# RPL27A, Large ribosomal subunit protein eL27, Candida albicans

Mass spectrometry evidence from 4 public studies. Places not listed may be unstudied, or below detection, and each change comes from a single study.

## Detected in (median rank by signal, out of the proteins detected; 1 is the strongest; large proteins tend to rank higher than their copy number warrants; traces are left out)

- cultured cells  no. 56 of 3600 (3 studies, 33 to 88)
- bone marrow-derived macrophages (Mus musculus with Candida albicans)  no. 370 of 9300 (1 study)

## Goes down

- Candida albicans SC5314 cells; Lee medium vs YNB minimal medium: 1.6-fold (n=4)